Thalassiosira pseudonana proteome at high pCO2 and low pH versus low pCO2 and high pH

Thalassiosira pseudonana was grown in pH-stat cultures under high pCO2 with low pH or low pCO2 with high pH, mimicking the natural coupling of CO2 and pH in seawater. Both carbon supply and pH differ between these conditions, so changes may reflect either, and include proteins of the carbon concentrating mechanism induced under CO2 limitation.

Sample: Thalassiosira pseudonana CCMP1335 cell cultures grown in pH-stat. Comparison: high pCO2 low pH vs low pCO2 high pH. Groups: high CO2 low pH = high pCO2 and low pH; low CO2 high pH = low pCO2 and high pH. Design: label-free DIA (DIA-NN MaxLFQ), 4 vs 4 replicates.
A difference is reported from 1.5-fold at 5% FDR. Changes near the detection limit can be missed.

Of 7937 proteins compared, 23 were higher and 40 lower in “high CO2 low pH” than in “low CO2 high pH”.

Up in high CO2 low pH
gene	accession	description	fold change	q
AMT2	B8BUW2	Ammonium transporter	5.7×	8e-06
THAPSDRAFT_5647	B8C3H8	Uncharacterized protein	3.6×	2e-07
THAPSDRAFT_11101	B8LD25	Uncharacterized protein	3.2×	3e-06
PEPCK	W8VYH5	phosphoenolpyruvate carboxykinase (ATP)	3.1×	0.01
THAPSDRAFT_31499	B8BSX5	protein-tyrosine-phosphatase	2.6×	0.01
THAPSDRAFT_22776	B8C326	Nucleotide-diphospho-sugar transferase domain-containing protein	2.4×	0.04
THAPSDRAFT_2063	B8BT99	SET domain-containing protein	2.4×	7e-06
THAPSDRAFT_261966	B8BWI1	Sulfide:quinone oxidoreductase	2.1×	0.003
THAPSDRAFT_25159	B8LCQ6	Uncharacterized protein	1.9×	0.01
THAPSDRAFT_22291	B8BZH5	UVR domain-containing protein	1.9×	0.02
THAPS_7054	B5YN82	Uncharacterized protein	1.9×	5e-05
THAPSDRAFT_3625	B8BYB1	NADPH--hemoprotein reductase	1.8×	0.001
THAPSDRAFT_6517	B8C4J4	Oxidation resistance protein 1	1.7×	0.004
THAPSDRAFT_3453	B8BXU4	Uncharacterized protein	1.7×	0.04
THAPSDRAFT_23954	B8C812	Uncharacterized protein	1.6×	0.05
THAPS_10842	B5YLN4	Uncharacterized protein	1.6×	0.003
THAPSDRAFT_bd1757	B8LE04	DUF305 domain-containing protein	1.6×	0.0004
THAPSDRAFT_1166	B8BQ54	Uncharacterized protein	1.6×	0.04
THAPS_25386	B5YLZ2	Uncharacterized protein	1.5×	0.03
THAPSDRAFT_3781	B8BYR9	DUF6824 domain-containing protein	1.5×	0.01
THAPSDRAFT_20673	B8BQ04	Uncharacterized protein	1.5×	0.04

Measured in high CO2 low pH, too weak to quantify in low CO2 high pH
symbol	protein id	protein	replicates detected
THAPSDRAFT_262258	B8C016	Transporter	4/4
THAPSDRAFT_32586	B8BWG0	H(+)-exporting diphosphatase	4/4

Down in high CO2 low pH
gene	accession	protein	fold change	q
THAPSDRAFT_bd938	B8LEL7	Solute-binding protein family 5 domain-containing protein	21×	6e-06
THAPSDRAFT_14555	B8LD61	CobW C-terminal domain-containing protein	11×	1e-05
THAPSDRAFT_25840	B8CG97	Uncharacterized protein	9.6×	2e-08
THAPSDRAFT_bd1766	B8LE18	Limiting CO2-inducible protein B/C beta carbonyic anhydrase domain-containing protein	5.9×	4e-09
THAPSDRAFT_11897	B8CFV9	Uncharacterized protein	5.9×	0.02
deltaCA	W8VYH0	Delta carbonic anhydrase	5×	1e-05
HSF2	B8C083	HSF-type DNA-binding domain-containing protein	4.7×	1e-08
THAPSDRAFT_3054	B8BW41	CobW C-terminal domain-containing protein	3.1×	0.01
THAPSDRAFT_269699	B8CBM8	Uncharacterized protein	2.9×	0.01
THAPSDRAFT_21059	B8BSB7	Diatom pyrenoid component 2 domain-containing protein	2.9×	1e-05
THAPSDRAFT_25061	B8CDM9	Uncharacterized protein	2.8×	0.009
THAPSDRAFT_20827	B8BQY1	Membrane transporter protein	2.8×	0.0003
THAPSDRAFT_4820	B8C0D9	Uncharacterized protein	2.8×	6e-09
THAPSDRAFT_262849	B8C5S5	Chromate transporter	2.7×	3e-06
THAPSDRAFT_11191	B8LDB5	Uncharacterized protein	2.5×	0.03
THAPSDRAFT_bd672	B8LE19	Limiting CO2-inducible protein B/C beta carbonyic anhydrase domain-containing protein	2.3×	3e-05
THAPSDRAFT_4819	B8C0D8	Uncharacterized protein	2.1×	3e-06
THAPSDRAFT_6511	B8C4I8	Fibronectin type-III domain-containing protein	2×	0.001
THAPSDRAFT_21591	B8BWS0	Peptidase M48 domain-containing protein	1.9×	0.02
THAPSDRAFT_bd1100	B8LEZ4	DUF7640 domain-containing protein	1.9×	0.03
THAPSDRAFT_22208	B8BZ35	Aminotransferase class V domain-containing protein	1.8×	9e-06
THAPSDRAFT_36798	B8CA78	Protein kinase domain-containing protein	1.8×	0.04
THAPS_23374	B5YMD1	HMG box domain-containing protein	1.8×	0.0005
THAPSDRAFT_bd1765	B8LE17	Limiting CO2-inducible protein B/C beta carbonyic anhydrase domain-containing protein	1.7×	1e-05
THAPS_25315	B5YLF2	Uncharacterized protein	1.7×	0.0006
THAPSDRAFT_25058	B8CDM6	Uncharacterized protein	1.7×	0.04
GFA_1	B8CAH9	Glutamine--fructose-6-phosphate aminotransferase [isomerizing]	1.6×	0.01
THAPSDRAFT_9568	B8CBP8	Orc1-like AAA ATPase domain-containing protein	1.6×	0.01
THAPSDRAFT_24564	B8CAS8	Uncharacterized protein	1.6×	0.04
THAPSDRAFT_260953	B8BQZ0	Ornithine cyclodeaminase	1.6×	0.001
THAPSDRAFT_14147	B8C333	Serine racemase	1.6×	0.0003
THAPSDRAFT_262433	B8C235	RNA binding protein of the pumilio family	1.6×	0.002
THAPS_41425	B5YNR1	malate dehydrogenase	1.5×	0.0003
THAPSDRAFT_264111	B8CC16	Thioredoxin domain-containing protein	1.5×	0.03
THAPSDRAFT_23808	B8C770	Uncharacterized protein	1.5×	0.03
THAPSDRAFT_5600	B8C3D1	Thioredoxin domain-containing protein	1.5×	0.003
THAPSDRAFT_9352	B8CB30	Plastidal glycolate/glycerate translocator 1, chloroplastic	1.5×	0.01
THAPSDRAFT_9240	B8CAR6	Uncharacterized protein	1.5×	0.04

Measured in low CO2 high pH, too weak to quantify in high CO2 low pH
gene	protein id	name	replicates detected
THAPSDRAFT_264181	B8CCH0	Calcium/calmodulin-dependent protein kinase II association-domain domain-containing protein	4/4
THAPSDRAFT_233	B8BTB4	Delta carbonic anhydrase	4/4

LCIB/C-type beta carbonic anhydrases, two delta carbonic anhydrases and a pyrenoid component 2 domain protein are lower under high CO2, with one delta carbonic anhydrase not detected there. Among increases, the ammonium transporter AMT2 and ATP-dependent phosphoenolpyruvate carboxykinase stand out; because pH also differs, individual changes cannot be assigned to CO2 alone.